Whole-cell proteome of BRCA1/53BP1 double-knockout human HAP1 cells (rows 1–430 of 9461)

Whole-cell extracts were made from HAP1 cells, a near-haploid human line derived from chronic myeloid leukemia, in which BRCA1 and 53BP1 were both deleted. Loss of BRCA1 cripples DNA repair by homologous recombination, while removing 53BP1 as well partly restores DNA end resection and makes the cells resistant to PARP inhibitors. The extract served as the unfractionated reference for a study of histone eviction and the histone chaperone NASP.

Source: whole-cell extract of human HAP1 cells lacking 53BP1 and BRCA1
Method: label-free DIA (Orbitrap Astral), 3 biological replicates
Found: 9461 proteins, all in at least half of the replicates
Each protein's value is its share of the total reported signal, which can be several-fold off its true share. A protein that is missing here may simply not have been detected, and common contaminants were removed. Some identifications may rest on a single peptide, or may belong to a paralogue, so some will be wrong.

gene	accession	abundance (ppm)
H2BC5/H2BC26/H2BC11/…	P58876	25000
H2AX/H2AC11/H2AC20/…	P16104	25000
H2AC11/H2AC20/H2AC18/…	P0C0S8	15000
H4C1	P62805	14000
PPIA	P62937	12000
EEF1A2/EEF1A1P5/EEF1A1	Q05639	12000
ACTB/ACTG1	P60709	10000
H3-3A/H3-7/H3C1/…	P84243	10000
TUBA1C/TUBA1A	Q9BQE3	9700
EEF1A1P5/EEF1A1	Q5VTE0	9400
H1-6/H1-3/H1-2/…	P22492	7600
HSP90AA1/HSP90AB1	P07900	6800
GAPDH	P04406	6600
TUBB3/TUBB/TUBB4B/…	Q13509	6400
UBA52/RPS27A	P62987	5700
TUBB/TUBB4B/TUBB2A/…	P07437	5700
PKM	P14618	5600
TUBB6/TUBB3/TUBB/…	Q9BUF5	5500
YWHAE/YWHAZ/YWHAQ/…	P62258	5400
PFN1	P07737	5400
H1-3/H1-2/H1-4	P16402	5400
HSP90AB1	P08238	5100
HSPD1	P10809	5000
GSTP1	P09211	4900
ENO1	P06733	4800
HSP90B1/HSP90AB1	P14625	4500
HSPA5/HSPA8/HSPA1L/…	P11021	4400
HSPA8	P11142	4100
ESD	P10768	3900
PGK1/PGK2	P00558	3800
HNRNPK	P61978	3500
PRDX2/PRDX1	P32119	3500
TRAP1	Q12931	3400
LDHB	P07195	3400
HNRNPA2B1	P22626	3400
PRDX1	Q06830	3300
SLC25A5/SLC25A6/SLC25A4/…	P05141	3300
RPL13	P26373	3300
TPI1	P60174	3200
TUBA4A/TUBA1C/TUBA8/…	P68366	3200
HNRNPA1	P09651	3200
NPM1	P06748	3100
EEF2	P13639	3100
HNRNPD	Q14103	3000
ALDOA	P04075	2900
YWHAQ/YWHAH/YWHAG/…	P27348	2800
PGAM1	P18669	2800
EIF4A1/EIF4A2	P60842	2800
HSPB1	P04792	2600
NME1/NME2	P15531	2600
PPIB	P23284	2500
RPL18	Q07020	2500
RAN	P62826	2500
EIF5A/EIF5A2	P63241	2500
NCL	P19338	2500
HMGB1	P09429	2400
RPS25	P62851	2400
CALM1/CALM2/CALM3	P0DP23	2400
HSPE1	P61604	2400
MDH2	P40926	2300
LDHA	P00338	2300
PRDX4/PRDX1	Q13162	2300
TUBB4A/TUBB8/TUBB4B	P04350	2200
RPLP1	P05386	2200
RPS20	P60866	2200
SET/SETSIP	Q01105	2100
DDX5/DDX17	P17844	2100
ATP5F1B	P06576	2100
RPLP0/RPLP0P6	P05388	2100
RPL23A	P62750	2100
RPS7	P62081	2000
ATP5F1A	P25705	2000
RPS16	P62249	2000
RPS3	P23396	2000
RPL24	P83731	2000
RPL27A	P46776	1900
HNRNPU	Q00839	1900
RPL11	P62913	1900
RPS15A	P62244	1900
EEF1G	P26641	1800
H2AZ1/H2AZ2	P0C0S5	1800
RPS8	P62241	1800
PPIAL4A/PPIA/PPIAL4H/…	Q9Y536	1800
RPL7	P18124	1800
SNRPD3	P62318	1800
RPS2	P15880	1800
RPLP2	P05387	1700
RPSA/RPSA2	P08865	1700
RPL12	P30050	1700
PPP2R1A	P30153	1700
RPL7A	P62424	1700
PCBP1	Q15365	1700
FAU	P62861	1700
SFPQ	P23246	1700
RPL29	P47914	1700
RAB15	P59190	1600
RPL35	P42766	1600
H2AC21	Q8IUE6	1600
RPL3	P39023	1600
RPL31	P62899	1600
RPS14	P62263	1600
RPS6	P62753	1600
ARF5/ARF4/ARF1/…	P84085	1600
RPL10A	P62906	1600
RPS9	P46781	1600
RPL27	P61353	1600
RPL13A/RPL13AP3	P40429	1600
YWHAZ	P63104	1500
HNRNPC	P07910	1500
RPS18	P62269	1500
RPL10	P27635	1500
GPI	P06744	1500
PTMA	P06454	1500
RPS4X	P62701	1500
ECI1	P42126	1500
RPL35A	P18077	1500
CFL1/CFL2	P23528	1500
CCT3	P49368	1500
PCBP2	Q15366	1500
NME2/NME2P1	P22392	1500
HNRNPM	P52272	1500
UCHL1	P09936	1500
RPS28	P62857	1500
RPL21	P46778	1400
ALDOC/ALDOA	P09972	1400
MIF	P14174	1400
HNRNPA3	P51991	1400
UBA1	P22314	1400
RPS3A	P61247	1400
RPS11	P62280	1400
RPL14	P50914	1400
ANXA2/ANXA2P2	P07355	1400
GDI2	P50395	1400
CCT2	P78371	1400
RPS10	P46783	1300
NAP1L1	P55209	1300
PTBP1	P26599	1300
CCT4	P50991	1300
TKT	P29401	1300
KPNA2	P52292	1300
SYNCRIP/HNRNPR	O60506	1300
RPL19	P84098	1300
RACK1	P63244	1300
NME2P1	O60361	1300
TPM4/TPM1/TPM3/…	P67936	1300
RPL5	P46777	1300
RPS19	P39019	1300
RPL22	P35268	1300
EIF4A3/EIF4A1/EIF4A2	P38919	1300
XRCC6	P12956	1300
EEF1B2	P24534	1300
CCT8	P50990	1300
NONO	Q15233	1200
HSPA9	P38646	1200
RPS24	P62847	1200
CKB	P12277	1200
RPL18A	Q02543	1200
RPL36	Q9Y3U8	1200
AHCY	P23526	1200
RPS5	P46782	1200
PRDX6	P30041	1200
RAB10/RAB13/RAB8A/…	P61026	1200
MSN/EZR/RDX	P26038	1200
RPL34	P49207	1200
RBMX/RBMXL1	P38159	1200
SUMO3/SUMO2/SUMO4	P55854	1100
RPL4	P36578	1100
RPS13	P62277	1100
RPL15	P61313	1100
VDAC2	P45880	1100
ANP32A	P39687	1100
NACA	E9PAV3	1100
HNRNPH1/HNRNPH2	P31943	1100
STIP1	P31948	1100
PEBP1	P30086	1100
PABPC1/PABPC3/PABPC1L2A	P11940	1100
RPL6	Q02878	1100
TAGLN2	P37802	1100
RPL39/RPL39P5	P62891	1000
YBX1	P67809	1000
RPL17	P18621	1000
RPS17	P08708	1000
TXN	P10599	1000
C1QBP	Q07021	1000
PABPC4/PABPC1	Q13310	1000
RPS12	P25398	1000
ARHGDIA	P52565	1000
VIM	P08670	1000
RPS26/RPS26P11	P62854	1000
RPL26/RPL26L1	P61254	1000
EEF1D	P29692	1000
VDAC1	P21796	1000
DHX9	Q08211	1000
PARK7	Q99497	1000
XRCC5	P13010	990
RPL8	P62917	990
MATR3	P43243	990
SRSF7/SRSF3	Q16629	990
SRSF6/SRSF4/SRSF5	Q13247	980
RPS23	P62266	970
ANXA1	P04083	960
HNRNPF/HNRNPH1/HNRNPH2	P52597	950
PDIA3	P30101	950
RPL23	P62829	950
YWHAG/YWHAB	P61981	950
CCT7	Q99832	950
RANBP1	P43487	950
ILF2	Q12905	950
CCT5	P48643	930
MYH9/MYH10	P35579	920
MACROH2A1	O75367	920
CCT6A	P40227	920
TPT1	P13693	920
TRIM28	Q13263	900
PAICS	P22234	900
FASN	P49327	900
TUFM	P49411	900
PSMA1	P25786	890
PHB2	Q99623	880
RPL32	P62910	870
CLTC	Q00610	870
TALDO1	P37837	860
TCP1	P17987	850
VCP	P55072	850
HSPA1A/HSPA1B	P0DMV8	850
RBBP7/RBBP4	Q16576	850
LRRC59	Q96AG4	850
HNRNPL	P14866	830
MAP4	P27816	830
PHB1	P35232	830
RPS21	P63220	820
FSCN1	Q16658	820
HNRNPDL	O14979	810
SERPINH1	P50454	810
ILF3	Q12906	810
SLC25A3	Q00325	810
PA2G4	Q9UQ80	810
SOD1	P00441	800
ST13/ST13P4	P50502	800
PSMA6	P60900	790
ANXA5	P08758	790
HSPA1L/HSPA1A/HSPA1B	P34931	790
EZR	P15311	790
RPS27/RPS27L	P42677	780
GALK1	P51570	770
SRSF2/SRSF8	Q01130	770
RPL36A/RPL36AL	P83881	770
RAB1A/RAB1B/RAB1C	P62820	770
SRP14	P37108	760
ARF1/ARF3	P84077	750
SUMO2	P61956	750
HMGN2	P05204	740
CALR	P27797	740
COX4I1	P13073	740
PHGDH	O43175	740
CBX3	Q13185	740
ETFA	P13804	740
RPS15	P62841	740
IMPDH2	P12268	730
CS	O75390	720
MYL6B/MYL6	P14649	720
SNRPB/SNRPN	P14678	720
KPNB1	Q14974	710
FLNA	P21333	710
UBE2N/UBE2NL	P61088	710
CYCS	P99999	700
FUS	P35637	700
ATIC	P31939	690
GOT2	P00505	690
PPA1	Q15181	690
CLIC1	O00299	680
RPL28	P46779	680
YBX3/YBX1/YBX2	P16989	680
G3BP1	Q13283	680
RPS29	P62273	670
SNRPD2	P62316	670
DDX39B/DDX39A	Q13838	670
MACROH2A2/MACROH2A1	Q9P0M6	660
SERBP1	Q8NC51	660
KHSRP	Q92945	660
CACYBP	Q9HB71	660
NAP1L4/NAP1L1	Q99733	650
DPYSL2	Q16555	650
FBL	P22087	640
LMNB2	Q03252	640
MYL6	P60660	640
PDIA6	Q15084	630
CAP1	Q01518	630
TAF15/FUS	Q92804	630
PARP1	P09874	620
TUBB4B	P68371	620
HMGB2	P26583	620
SAR1A/SAR1B	Q9NR31	610
LYN/FGFR1/HCK/…	P07948	610
CAPZA1/CAPZA2	P52907	600
HNRNPR	O43390	600
PCNA	P12004	600
KHDRBS1	Q07666	600
ATP5MF	P56134	600
PRPS1/PRPS2	P60891	600
SRSF1	Q07955	600
TUBB2A/TUBB2B	Q13885	590
FDPS	P14324	590
YWHAB	P31946	590
RPL9	P32969	590
LMNB1	P20700	590
FABP5	Q01469	580
CANX	P27824	580
TOP2A	P11388	580
PGRMC1	O00264	580
FEN1	P39748	580
TMA7/TMA7B	Q9Y2S6	580
RHOC/RHOA	P08134	570
MDH1	P40925	570
GLO1	Q04760	570
PRDX3	P30048	570
SUB1	P53999	550
ETFB	P38117	550
ALYREF	Q86V81	550
MCM7	P33993	550
KRT18/KRT16/KRT17/…	P05783	550
PSMA7/PSMA8	O14818	550
RPL30	P62888	550
HMGN5	P82970	550
SSB	P05455	540
HSPA6/HSPA1A/HSPA1B/…	P17066	540
DDX21	Q9NR30	540
U2AF2	P26368	530
ANP32B	Q92688	530
AHNAK	Q09666	530
SNRPGP15/SNRPG	A8MWD9	530
PRPF19	Q9UMS4	530
PSAT1	Q9Y617	530
ACTN4/ACTN1	O43707	520
MAT2A/MAT1A	P31153	520
PSMA4	P25789	510
DHX15	O43143	510
HSPH1	Q92598	510
CAPRIN1	Q14444	510
DARS1	P14868	510
CSE1L	P55060	500
MYL12B/MYL12A	O14950	500
P4HB	P07237	500
TXNDC5	Q8NBS9	500
PSMA5	P28066	490
RUVBL1	Q9Y265	490
GANAB	Q14697	490
ATP5PO	P48047	490
ARF4	P18085	490
TMPO	P42166	490
NASP	P49321	480
HNRNPAB	Q99729	480
ANXA6	P08133	480
GNAS/GNAI2/GNAO1/…	Q5JWF2	480
HSD17B10	Q99714	480
UBE2D3/UBE2D2	P61077	480
HMGB3	O15347	480
WDR1	O75083	470
MRPL39	Q9NYK5	470
UBE2L3/UBE2L5	P68036	470
FUBP1	Q96AE4	470
HPRT1	P00492	470
MAPRE1	Q15691	460
FKBP3	Q00688	460
TMX1	Q9H3N1	460
SRSF4	Q08170	460
IDH3A	P50213	460
HDAC2/HDAC1	Q92769	450
SSBP1	Q04837	450
CAND1	Q86VP6	450
PRMT1	Q99873	440
IPO5	O00410	440
ELAVL1	Q15717	440
IGF2BP1/IGF2BP3/IGF2BP2	Q9NZI8	440
LAMP2	P13473	440
RPN1	P04843	440
FKBP1A	P62942	440
MT-CO2	P00403	440
WARS1	P23381	430
RAB11B/RAB11A	Q15907	430
EIF2S3	P41091	430
RCC1	P18754	430
CRMP1/DPYSL2	Q14194	430
VDAC3	Q9Y277	430
TOP2B/TOP2A	Q02880	430
SNRPD1	P62314	430
OLA1	Q9NTK5	430
SLC25A6/SLC25A4	P12236	430
FH	P07954	430
GSPT2	Q8IYD1	430
PFAS	O15067	420
RAB7A	P51149	420
MTA1/MTA2/MTA3	Q13330	420
PTMS	P20962	420
AIFM1	O95831	420
RAB5C/RAB5A/RAB5B	P51148	420
ACAT1	P24752	420
DNAJA1	P31689	420
PRKDC	P78527	410
OTUB1	Q96FW1	410
MTHFD1	P11586	410
ATP2A2	P16615	410
PSMB4	P28070	410
SRP9	P49458	410
RPL22L1	Q6P5R6	400
DBN1	Q16643	400
HNRNPA0	Q13151	400
YWHAH	Q04917	400
BTF3	P20290	400
DDT/DDTL	P30046	400
HARS1	P12081	400
FKBP4	Q02790	400
PSMC1/PSMC5/PSMC4	P62191	400
PSMD6	Q15008	400
PFKP	Q01813	400
SHMT2	P34897	390
BSG	P35613	390
EIF2S1	P05198	390
DDX3X/DDX3Y	O00571	390
HACD3	Q9P035	390
GART	P22102	390
EWSR1	Q01844	390
TLN1	Q9Y490	390
PSIP1	O75475	390
PFN2	P35080	380
COPG1	Q9Y678	380
MARCKSL1	P49006	380
RPN2	P04844	380
EIF6	P56537	380
MCM2	P49736	380

Histones, actin, tubulins, translation elongation factors, HSP90 and glycolytic enzymes dominate, as in most proliferating cultured cells. Histones rank especially high, consistent with a fast-dividing line and a lysis that fully solubilizes chromatin.